**Oryza sativa Os08g0190200 (Os08g0190200 protein)**

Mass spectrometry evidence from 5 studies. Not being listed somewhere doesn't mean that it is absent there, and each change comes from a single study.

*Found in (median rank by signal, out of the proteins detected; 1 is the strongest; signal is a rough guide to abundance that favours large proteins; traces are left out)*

- leaf  rank 1700 of 7700 (4 studies, 1200 to 3500)
- seed  rank 1800 of 6000 (1 study)
- shoot  rank 1800 of 4300 (1 study)
- shoot (Oryza sativa with Rhizoctonia solani)  rank 1800 of 4300 (1 study)

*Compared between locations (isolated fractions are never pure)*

- Oryza sativa | seed vs leaf | 1.7× lower (n=3)